Title: Angel2 (Protein angel homolog 2) in Mus musculus

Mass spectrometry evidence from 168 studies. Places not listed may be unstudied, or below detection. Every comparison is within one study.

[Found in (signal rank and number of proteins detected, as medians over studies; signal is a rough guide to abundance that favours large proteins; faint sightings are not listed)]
sperm; #700 of 4200 (3 studies, 650 to 2100)
Hepa 1-6 cells; #1100 of 7800 (1 study)
embryonic cerebral cortex; #1700 of 5300 (1 study)
naive CD4+ T cells; #1700 of 3800 (1 study)
diaphragm; #2500 of 6100 (1 study)
dentate gyrus; #2300 of 4700 (1 study)
glomerulus; #2700 of 6200 (2 studies, 970 to 4400)
marginal zone B cells; #2400 of 4900 (1 study)
splenic marginal zone B cells; #2400 of 4900 (1 study)
late 1-cell embryo; #2600 of 5200 (2 studies, 1900 to 3300)
quadriceps muscle; #2300 of 4000 (1 study)
testis; #3100 of 7200 (5 studies, 2500 to 4400)
bEnd.3 cells; #2700 of 5300 (2 studies, 1800 to 3600)
spleen B cells; #2900 of 5900 (2 studies, 2400 to 3400)
activated B cells; #3400 of 7800 (2 studies, 2900 to 3900)
CD4+ T cells; #3300 of 7100 (6 studies, 2300 to 5000)
round spermatids; #3100 of 6100 (2 studies, 2700 to 3500)
cardiomyocytes; #3000 of 5800 (2 studies, 2900 to 3200)
T cells; #2900 of 5100 (2 studies, 2500 to 3300)
cytotoxic T cells; #3300 of 6600 (1 study)
retina; #3600 of 7500 (2 studies)
colon epithelium (Mus musculus with Citrobacter rodentium); #3300 of 6300 (1 study)
intestinal epithelial cells; #3600 of 7300 (1 study)
spermatogonia; #3300 of 5900 (2 studies, 2800 to 3800)
ML-1 cells; #3600 of 7100 (1 study)
striatum; #3800 of 7800 (3 studies, 2800 to 4700)
B cells; #3300 of 6000 (3 studies, 2200 to 4300)
nucleus accumbens; #3200 of 5400 (1 study)
cortical neurons (Mus musculus with West Nile virus); #3100 of 4800 (1 study)
heart; #3200 of 4800 (5 studies, 2900 to 3600)
forebrain; #4000 of 7600 (1 study)
cerebral cortex; #3700 of 6700 (6 studies, 2000 to 4400)
spermatocytes; #3800 of 7000 (1 study)
activated splenocytes; #3300 of 5000 (1 study)
neuroblastoma tumor; #4200 of 8200 (2 studies, 2300 to 6100)
astrocytes; #3800 of 6800 (2 studies, 3200 to 4400)
immortalized bone marrow-derived macrophages; #3300 of 5100 (1 study)
lymph node T cells; #3900 of 7000 (1 study)
pancreatic islets; #3900 of 7000 (2 studies, 3600 to 4200)
bone marrow-derived macrophages; #4200 of 8000 (2 studies, 3300 to 5100)
small intestine; #3900 of 6900 (1 study)
hypothalamus; #3900 of 6800 (2 studies, 3500 to 4300)
hippocampus; #3900 of 6800 (7 studies, 2100 to 4700)
prefrontal cortex; #3800 of 6300 (2 studies, 3500 to 4000)
C2C12 cells; #4000 of 7200 (1 study)
microglia; #4000 of 7000 (5 studies, 3400 to 6600)
muscle stem cells; #4000 of 6900 (1 study)
thalamus; #4500 of 8800 (1 study)
CD8+ T cells; #4100 of 7100 (7 studies, 3500 to 4900)
neocortex; #3500 of 5100 (1 study)
hepatoma cells; #4500 of 8600 (1 study)
primary myoblasts; #3800 of 6000 (1 study)
cortical neurons; #4100 of 7000 (2 studies, 3000 to 5200)
NSC-34 cells; #3900 of 6300 (1 study)
colon epithelial cells; #4100 of 6800 (3 studies, 3300 to 4100)
spleen; #4400 of 7800 (6 studies, 2200 to 5500)
blood progenitor cells; #4500 of 8300 (1 study)
hepatocytes; #4200 of 7100 (2 studies, 4100 to 4300)
brown adipose tissue; #4500 of 7900 (1 study)
cortex; #4100 of 6700 (1 study)
hippocampal neurons; #4500 of 8000 (1 study)
lung; #5000 of 9700 (1 study)
brain; #4200 of 6700 (10 studies, middle half 3800 to 4500)
kidney glomerulus; #4800 of 8800 (1 study)
kidney; #4600 of 7900 (5 studies, 3400 to 5900)
cerebellum; #4200 of 6400 (2 studies, 3800 to 4500)
N9 microglia; #4200 of 6300 (1 study)
embryonic stem cells; #4500 of 7200 (4 studies, 2700 to 4900)
embryo head; #4600 of 7400 (1 study)
spinal cord macrophages; #5000 of 8400 (1 study)
anterior presomitic mesoderm; #4700 of 7500 (1 study)
adipose tissue; #4400 of 6500 (1 study)
IMG microglial cells; #4900 of 7700 (2 studies, 4100 to 5700)
liver; #5100 of 8400 (4 studies, 1400 to 5400)
spinal cord stem cell cultures; #4900 of 7700 (1 study)
somites; #4800 of 7500 (1 study)
posterior presomitic mesoderm; #4800 of 7400 (1 study)
NIH-3T3 cells; #4600 of 6800 (1 study)
primary neurons; #5500 of 9200 (1 study)
embryonic fibroblasts; #5200 of 8000 (4 studies, 3200 to 6200)
Th2 cells; #4900 of 7100 (1 study)
pancreas; #5200 of 7900 (1 study)
podocytes; #5000 of 7400 (1 study)
B16-F10 cells; #5000 of 7400 (1 study)
glomeruli; #6000 of 9700 (1 study)
colon; #5900 of 9400 (2 studies, 5400 to 6400)
visceral adipose tissue; #5900 of 8700 (1 study)
subcutaneous adipose tissue; #6000 of 8700 (1 study)

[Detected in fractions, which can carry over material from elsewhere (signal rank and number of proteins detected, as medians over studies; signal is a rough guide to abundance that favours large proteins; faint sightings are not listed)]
heart, mitochondria; #880 of 3000 (1 study)
embryonic stem cells, chromatin; #2300 of 7900 (1 study)

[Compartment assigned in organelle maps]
mitochondrion; liver

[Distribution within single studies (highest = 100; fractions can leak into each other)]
late 1-cell embryo 100, late 2-cell embryo 77, MII oocytes 74, 4-cell embryo 48, down to blastocyst 31
liver 100, kidney 62, brain 50
fractions of neural stem cells: cytosol 100, whole 60, nucleus 50
fractions of 4T1 cells: motile vesicles 100, blebbisomes 39, 2800 g pellet 17, large extracellular vesicles 8, down to small extracellular vesicles 4

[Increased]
sorted CD45-intermediate B220-intermediate IgM-negative pro- and pre-B cell precursors from bone marrow of mice | leukemia with heterozygous mutant IL7R vs control pro/pre-B cells | 1.6× (n=3)
sorted CD45-intermediate B220-intermediate IgM-negative pro- and pre-B cell precursors from bone marrow of mice | leukemia with homozygous mutant IL7R vs control pro/pre-B cells | 1.5× (n=3)
mouse E14 embryonic stem cells | mTOR inhibitor (48 h) vs untreated | 1.7× (n=3)
quiescent primary lung fibroblasts from mice, grown to confluence in culture | 32 °C vs 37 °C, both in 350 mOsm/l medium | 1.4× (n=2)

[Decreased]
primary B cells from mouse lymph nodes | activated vs naive | 2.3× (n=3)
CD19+ B cells sorted from lymph nodes of adult C57BL/6 mice | LPS and IL-4 (24 h) vs naive | 1.5× (n=3)
B cells purified from lymph nodes of adult C57BL/6 mice | anti-CD40 + IL-4 (40 h) vs naive | 1.7× (n=3)
B cells purified from lymph nodes of adult C57BL/6 mice | anti-IgM (40 h) vs naive | 1.9× (n=3)
B cells purified from lymph nodes of adult C57BL/6 mice | anti-IgM + anti-CD40 (40 h) vs naive | 2× (n=3)
B cells purified from lymph nodes of adult C57BL/6 mice | anti-IgM + anti-CD40 + IL-4 (40 h) vs naive | 2.2× (n=3)
B cells purified from lymph nodes of adult C57BL/6 mice | anti-IgM + IL-4 (40 h) vs naive | 2.1× (n=3)
EpCAM+ colonic epithelial cells sorted from distal colon of C57BL/6 mice | wild-type C. rodentium-attached cells (6 dpi) vs uninfected | 1.9× (n=3)
EpCAM+ colonic epithelial cells sorted from distal colon of C57BL/6 mice | CRM12 C. rodentium-attached cells (6 dpi) vs uninfected | 1.6× (n=3)
NP-40 soluble fraction of left ventricles of 14-17 week old mice | Rbm20 R636Q knock-in vs wild type | 1.4× (n=6)
mouse Hepa1-6 hepatoma cells | 6-AN/Cys@ZIF-8 (24 h) vs untreated | 1.6× (n=4)
intestinal epithelial cells isolated from the colon of mice | wild-type Citrobacter rodentium infection vs uninfected | 1.5× (n=2)
liver of mice | advanced NASH (fibrotic) vs normal | 1.6× (n=8)
cultured primary mouse mast cells | IL-4 and IL-33 vs untreated | 1.8× (n=4)
cultured primary mouse mast cells | IgE, IL-4 and IL-33 vs untreated | 1.7× (n=4)
sciatic nerve of C57BL/6J mice | 14-week-old vs 4-week-old females | 2.3× (n=3)
testis of six-week-old male C57 mice | NHWD870 (4 mg/kg, 3 weeks) vs untreated | 1.4× (n=3)

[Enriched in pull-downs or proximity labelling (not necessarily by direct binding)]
streptavidin pull-downs with biotinylated RNA oligonucleotides from lysate of mouse NSC-34 cells | Biotin-pd7SK pull-down vs scrambled Biotin-scr control | 20× (n=3)
antibody-guided proximity-labeling pull-downs from mouse RAW264.7 macrophage cells | SSBP1 antibody vs PABPC1 antibody | 2.9× (n=3)

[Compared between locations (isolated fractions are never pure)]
extracellular vesicles from mouse 4T1 breast cancer cells | MoVes vs small EVs | 30× higher (n=3)
extracellular vesicles from mouse 4T1 breast cancer cells | MoVes vs large EVs | 10× higher (n=3)
Mus musculus | liver vs brain | 2× higher (n=2)
mouse neural stem cells | nucleus vs cytosol | 2× lower (n=4)